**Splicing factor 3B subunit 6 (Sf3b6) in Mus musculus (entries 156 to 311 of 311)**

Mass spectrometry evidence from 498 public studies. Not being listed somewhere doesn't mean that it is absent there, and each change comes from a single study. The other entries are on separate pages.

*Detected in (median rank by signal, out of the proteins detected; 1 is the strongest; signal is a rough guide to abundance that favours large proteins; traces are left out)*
- NSC-34 cells | rank 2400 of 6300 (1 study)
- intestine | rank 2600 of 7600 (3 studies, 2400 to 3300)
- subcutaneous white adipose tissue | rank 2600 of 7100 (2 studies, 2500 to 2700)
- pancreatic islets | rank 2600 of 7200 (4 studies, 1600 to 4800)
- B16-F10 cells | rank 2600 of 7400 (1 study)
- muscle-tendon junction | rank 1800 of 3400 (1 study)
- back skin | rank 1900 of 3600 (1 study)
- forepaw | rank 1800 of 3500 (1 study)
- dentate gyrus granule cell layer | rank 1900 of 3700 (1 study)
- hepatoma cells | rank 2900 of 8600 (1 study)
- cortical cultures | rank 2000 of 4200 (1 study)
- cortical cultures (Mus musculus with Human alphaherpesvirus 1) | rank 2000 of 4100 (1 study)
- bone marrow monocytes | rank 2000 of 4100 (1 study)
- lens | rank 1800 of 3100 (2 studies, 1600 to 1900)
- immortalized macrophages | rank 2200 of 4900 (1 study)
- diaphragm | rank 2500 of 6100 (1 study)
- thoracic aorta | rank 2900 of 7900 (1 study)
- N9 microglia | rank 2600 of 6300 (1 study)
- cardiomyocytes | rank 2400 of 5500 (1 study)
- LM3 cells | rank 2500 of 5800 (1 study)
- ileum | rank 2500 of 6100 (1 study)
- colon epithelial cells | rank 2200 of 4700 (5 studies, 1700 to 3600)
- bone marrow neutrophils | rank 1900 of 3400 (3 studies, 540 to 1900)
- muscle | rank 1900 of 3500 (1 study)
- skeletal muscle | rank 2500 of 5600 (4 studies, 2200 to 3200)
- B16 cells | rank 2500 of 5600 (1 study)
- prostate | rank 1800 of 3100 (2 studies, 1800 to 1900)
- gonadal white adipocytes | rank 2900 of 7600 (1 study)
- lymph node T cells | rank 2800 of 7000 (1 study)
- C2C12 myotubes | rank 2500 of 5400 (2 studies, 1800 to 3200)
- full-grown oocytes | rank 2200 of 4200 (1 study)
- liver | rank 2600 of 5500 (55 studies, middle half 2200 to 2900)
- midbrain | rank 2500 of 5100 (1 study)
- submandibular gland | rank 2200 of 3900 (1 study)
- synovial fluid cells | rank 1900 of 3100 (1 study)
- spinal cord neural stem cells | rank 2600 of 5400 (1 study)
- Th17 cells | rank 2400 of 4600 (2 studies, 1500 to 3300)
- liver sinusoidal endothelial cells | rank 2800 of 6500 (1 study)
- brain | rank 2900 of 6600 (21 studies, middle half 2600 to 3600)
- 3T3-L1 adipocytes | rank 1900 of 3000 (1 study)
- blood basophils | rank 2100 of 3700 (1 study)
- peritoneal mast cells | rank 2400 of 4700 (1 study)
- epididymal white adipose tissue | rank 2900 of 6700 (2 studies, 2700 to 3100)
- preosteoclasts | rank 2700 of 5600 (1 study)
- cecum | rank 2300 of 4200 (1 study)
- distal colon | rank 2800 of 6000 (1 study)
- proximal colon | rank 2800 of 5900 (1 study)
- embryo | rank 2700 of 5400 (2 studies, 2100 to 3200)
- osteoclasts | rank 2200 of 3500 (1 study)
- striatum | rank 2800 of 6100 (4 studies, 2300 to 5700)
- RAW264.7 cells (Mus musculus with Streptococcus suis) | rank 1900 of 2800 (1 study)
- cerebral cortex | rank 3000 of 6600 (9 studies, middle half 2900 to 3700)
- GT1-7 cells | rank 2300 of 3700 (1 study)
- bone marrow-derived dendritic cells | rank 2100 of 3200 (1 study)
- Y1 cells | rank 2200 of 3400 (1 study)
- heart | rank 2700 of 4900 (7 studies, 2400 to 3800)
- bEnd.3 cells | rank 2800 of 5300 (2 studies, 2500 to 3000)
- AML cells | rank 2900 of 5600 (1 study)
- reprogrammed hepatocytes | rank 2400 of 3800 (1 study)
- brown adipose tissue | rank 3100 of 6000 (4 studies, 1700 to 3300)
- soleus muscle | rank 2800 of 4800 (3 studies, 2400 to 2900)
- hippocampal CA pyramidal cell layer | rank 2500 of 3800 (1 study)
- calvaria | rank 2800 of 4600 (1 study)
- gastric epithelial cells | rank 2700 of 4400 (1 study)
- tenocytes | rank 3300 of 6200 (1 study)
- paw skin | rank 3400 of 6900 (2 studies, 3200 to 3700)
- femur | rank 3300 of 6200 (1 study)
- late 1-cell embryo | rank 3000 of 5200 (2 studies, 2700 to 3400)
- C2C12 cells | rank 3300 of 6100 (2 studies, 1800 to 4700)
- gastrocnemius muscle | rank 2900 of 4700 (2 studies, 2400 to 3400)
- dorsal root ganglion | rank 3700 of 7900 (3 studies, 3400 to 3900)
- late 2-cell embryo | rank 3100 of 5200 (2 studies, 2900 to 3300)
- forearm bone | rank 3500 of 6400 (1 study)
- hippocampus | rank 3500 of 6500 (13 studies, middle half 3000 to 4000)
- hypothalamus | rank 3700 of 7100 (3 studies, 2900 to 3900)
- forebrain | rank 3900 of 7600 (1 study)
- right ventricle | rank 3200 of 4900 (1 study)
- pelvis | rank 3500 of 6100 (1 study)
- sciatic nerve | rank 3800 of 7000 (3 studies, 3700 to 4600)
- left ventricle | rank 3400 of 5100 (2 studies, 3300 to 3400)
- prefrontal cortex | rank 3600 of 5500 (2 studies, 3200 to 3900)
- cortical astrocytes | rank 3900 of 6500 (1 study)
- thalamus | rank 4800 of 8800 (1 study)
- E0771 cells | rank 4000 of 6000 (1 study)
- hippocampal graft (Homo sapiens with Mus musculus) | rank 4900 of 7600 (1 study)

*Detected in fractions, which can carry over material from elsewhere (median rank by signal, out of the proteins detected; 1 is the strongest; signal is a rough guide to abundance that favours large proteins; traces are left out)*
- pluripotent stem cells, chromatin | rank 280 of 5600 (1 study)
- liver, pericentric heterochromatin | rank 240 of 2100 (1 study)
- pachytene/diplotene/diakinesis spermatocytes, chromatin | rank 300 of 2000 (1 study)
- embryonic fibroblasts, chromatin gradient fraction 2 | rank 310 of 1900 (1 study)
- retina outer nuclear layer, outer nuclear layer | rank 440 of 3200 (1 study)
- brain, nucleus | rank 440 of 3100 (1 study)
- bone marrow neutrophils, neutrophil extracellular traps | rank 540 of 4600 (1 study)
- liver, nucleus | rank 430 of 2800 (1 study)
- bone marrow neutrophils, neutrophil extracellular traps (Mus musculus with SFTS virus) | rank 530 of 4200 (1 study)
- brain, pericentric heterochromatin | rank 480 of 2800 (1 study)
- splenic dendritic cells, plasma membrane | rank 360 of 1400 (1 study)
- embryonic stem cells, nuclear extract | rank 610 of 3200 (2 studies, 570 to 660)
- bone marrow, cytoplasm | rank 1000 of 7300 (1 study)
- forebrain excitatory neurons, nucleus | rank 550 of 2100 (1 study)
- hepatic stellate cells, membranes | rank 760 of 3900 (1 study)
- primary hepatocytes, culture medium | rank 660 of 2900 (1 study)
- kidney, nuclear extract | rank 1100 of 7200 (1 study)
- bone marrow, membranes | rank 1200 of 8500 (1 study)
- embryonic stem cells, nucleus | rank 820 of 4200 (3 studies, 680 to 1000)
- stem cells, chromatin | rank 850 of 4300 (1 study)
- embryonic stem cells, chromatin | rank 810 of 3400 (6 studies, 320 to 850)
- liver, nuclear extract | rank 1100 of 6500 (1 study)
- early differentiated embryonic stem cells, chromatin | rank 950 of 4200 (1 study)
- epiblast stem cells, chromatin | rank 950 of 4000 (1 study)
- cerebral cortex, cytosol | rank 1400 of 8200 (1 study)
- C2C12 cells, nucleus | rank 1300 of 5800 (1 study)
- hippocampus, cytosol | rank 1500 of 7800 (1 study)
- mesothelial cells, membranes | rank 1400 of 6000 (1 study)
- brain microvessels, microvascular fragments | rank 1800 of 9100 (1 study)
- small intestinal epithelial cells, membranes | rank 1800 of 6400 (1 study)
- lung, nuclear extract | rank 2100 of 7400 (1 study)

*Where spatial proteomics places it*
- nucleus, non-chromatin | E14TG2a cells
- nucleus | liver

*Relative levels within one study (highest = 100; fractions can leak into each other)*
- blastocyst 100, morula 54, 8-cell embryo 44, late 1-cell embryo 43, down to late 2-cell embryo 30
- microglia 100, BV-2 cells 32, cultured microglia 15
- bone marrow 100, spleen 91, lung 66, stomach 65, down to heart 20
- fractions of neural stem cells: nucleus 100, whole 33, cytosol 31
- cerebellum 100, olfactory bulb 57, frontal cortex 49, striatum 45, down to septum 43
- fractions of 4T1 cells: small extracellular vesicles 100, 2800 g pellet 100, large extracellular vesicles 96, blebbisomes 35

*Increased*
- lysolecithin lesion at 7 dpi vs no injection, in corpus callosum of mice: 1.7-fold (n=4)
- CYLD-deficient vs wild-type, day 4 of reprogramming, in mouse embryonic fibroblasts and early iPSC colonies during reprogramming with Yamanaka factors: 1.6-fold (n=3)
- heterozygous Chchd10 mutant knock-in vs wild type, in heart tissue of mice: 1.3-fold (n=4)
- unilateral ureteral obstruction vs sham operation, in kidney of adult mice: 1.9-fold (n=5)
- K6W-Ub transgenic vs wild type, at postnatal day 1, in whole lenses of postnatal day 1 C57BL/6J mice: 1.3-fold (n=3)
- 4F mini-oocytes (day 21) vs in vivo fully grown oocytes, in oocyte-like cells (mini-oocytes) induced in culture from mouse embryonic stem cells vs fully grown oocytes collected from ovaries of mice: 1.7-fold (n=3)
- 24 h 2D culture of primary hepatocytes vs whole liver, in primary hepatocytes isolated from liver of adult male C57BL/6NTac mice and 2D-cultured vs liver of adult male C57BL/6NTac mice: 2.7-fold (n=8)
- IFN-γ activation vs resting, in phagosomes isolated from RAW264.7 mouse macrophages: quantified only in IFN-γ (n=3)
- Pkp2 conditional knockout vs control, in right ventricle of mice: 2.3-fold (n=5)
- smooth muscle-specific LRP1 knockout vs wild type, in superior mesenteric artery of 14-week-old mice: 1.6-fold (n=4)

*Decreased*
- anti-CD40 + IL-4 (40 h) vs naive, in B cells purified from lymph nodes of adult C57BL/6 mice: 1.6-fold (n=3)
- anti-IgM + IL-4 (40 h) vs naive, in B cells purified from lymph nodes of adult C57BL/6 mice: 1.8-fold (n=3)
- Compound 27 Elovl1 inhibitor (5 days) vs vehicle, in cytoplasmic fraction of bone marrow cells from INR leukemic mice co-cultured with bone marrow endothelial cells: 1.6-fold (n=3)
- day 4 neutrophils vs day 0 progenitors, control cells, in neutrophils differentiated from mouse Hoxb8 cells for 4 days vs mouse Hoxb8 cell-derived progenitors, before differentiation: 2.1-fold (n=3)
- 4 weeks vs 1 week of age, in kidney of C57BL/6J mice: 1.9-fold (n=10)
- postnatal day 1 vs embryonic day 15.5, wild type, in whole lenses of postnatal day 1 C57BL/6J mice vs whole lenses of embryonic day 15.5 C57BL/6J mice: 1.4-fold (n=3)
- IgE and IL-4 vs untreated, in cultured primary mouse mast cells: 1.9-fold (n=4)
- IL-4 and IL-33 vs untreated, in cultured primary mouse mast cells: 1.9-fold (n=4)
- IgE, IL-4 and IL-33 vs untreated, in cultured primary mouse mast cells: 1.7-fold (n=4)
- postnatal day 5 vs day 2, in oocytes isolated from mouse ovaries: 1.6-fold (n=6)
- postnatal day 15 vs day 10, in oocytes isolated from mouse ovaries: 1.8-fold (n=6)

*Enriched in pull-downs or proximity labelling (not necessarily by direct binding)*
- ID4 pull-down vs IgG control, in anti-ID4 pull-downs from mouse Comma-Dβ mammary epithelial cells vs anti-IgG pull-downs from mouse Comma-Dβ mammary epithelial cells: 3.3-fold (n=6)
- mTurbo-RBM7 (10 min biotin) vs untagged cells (10 min biotin), in streptavidin pull-downs from mouse embryonic stem cells: quantified only in RBM7 10 min (n=3)

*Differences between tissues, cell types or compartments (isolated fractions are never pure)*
- brain capillary fraction vs whole brain lysate, in Mus musculus: 2.2-fold higher (n=4)
- isolated brain endothelial cells vs full brain tissue, in Mus musculus: 8.1-fold higher (n=4)
- cerebellum vs frontal cortex, in Mus musculus: 1.9-fold higher (n=8)
- nuclear extract vs cytosolic fraction, in fractions of E14 mouse embryonic stem cells: 4-fold higher (n=2)
- lung vs liver, ZT7, in Mus musculus nuclear extract: 2.4-fold lower (n=3)
- nucleus vs whole cell input, in mouse neural stem cells: 3.1-fold higher (n=4)
- nucleus vs cytosol, in mouse neural stem cells: 3.2-fold higher (n=4)
- outer nuclear layer vs photoreceptor segments, in control mice, in Mus musculus: 11-fold higher (n=6)
- TIS vs parental cell lysate, in Mus musculus T-cell blasts: 5.2-fold lower (n=3)